**LOC100305976, phosphoglycolate phosphatase in Glycine max**

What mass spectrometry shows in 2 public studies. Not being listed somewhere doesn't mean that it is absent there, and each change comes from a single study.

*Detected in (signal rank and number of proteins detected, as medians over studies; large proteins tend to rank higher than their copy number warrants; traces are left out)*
* leaf [no. 410 of 4000 (2 studies, 380 to 430)]
* leaf (Glycine max with Tetranychus urticae) [no. 560 of 840 (1 study)]

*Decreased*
* leaves of soybean plants (Glycine max); Tetranychus urticae infestation (21 days) vs not infested: 3.1x (n=3)